**Macaca mulatta RAC1, small monomeric GTPase**

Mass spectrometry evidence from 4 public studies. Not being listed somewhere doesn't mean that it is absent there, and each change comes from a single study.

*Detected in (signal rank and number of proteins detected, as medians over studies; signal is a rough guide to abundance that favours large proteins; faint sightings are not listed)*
spleen  rank 63 of 6400 (1 study)
thymus  rank 85 of 6800 (1 study)
superior temporal gyrus  rank 81 of 6000 (1 study)
frontal pole  rank 85 of 6000 (1 study)
hypothalamus  rank 100 of 6100 (1 study)
hippocampus  rank 100 of 5800 (1 study)
supramarginal gyrus  rank 120 of 6200 (1 study)
stomach  rank 190 of 6600 (1 study)
ileocecum  rank 170 of 5300 (1 study)
duodenum  rank 210 of 5900 (1 study)
aortic arch  rank 200 of 4800 (1 study)
lung  rank 220 of 6200 (1 study)
pituitary gland  rank 240 of 7200 (1 study)
thyroid gland  rank 210 of 5000 (1 study)
fallopian tube  rank 270 of 6400 (1 study)
cecum  rank 290 of 6500 (1 study)
adrenal gland  rank 320 of 7100 (1 study)
femoral artery  rank 240 of 3500 (1 study)
pancreas  rank 310 of 5300 (1 study)
uterus  rank 300 of 4800 (1 study)
carotid artery  rank 290 of 4500 (1 study)
femoral vein  rank 250 of 3300 (1 study)
kidney  rank 340 of 5900 (1 study)
entorhinal cortex  rank 160 of 1300 (1 study)
dorsolateral prefrontal cortex  rank 160 of 1100 (1 study)
primary visual cortex  rank 180 of 1200 (1 study)
ovary  rank 380 of 4400 (1 study)
liver  rank 490 of 4900 (1 study)
heart  rank 460 of 3300 (1 study)
skeletal muscle  rank 510 of 2000 (1 study)
skin of back  rank 840 of 5300 (1 study)
seminal plasma  rank 480 of 1600 (1 study)

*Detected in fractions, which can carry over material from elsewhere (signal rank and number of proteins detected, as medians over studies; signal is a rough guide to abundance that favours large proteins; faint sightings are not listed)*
lens nucleus, water-insoluble fraction  rank 76 of 270 (1 study)

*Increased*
aortic arch of female rhesus macaques; elderly (23-27 years) vs juvenile (3 years): 1.7x (n=4)
lens nucleus of female rhesus macaques; water-insoluble vs water-soluble fraction, young: 10x (n=4)
lens nucleus of female rhesus macaques; water-insoluble vs water-soluble fraction, old: 5.1x (n=4)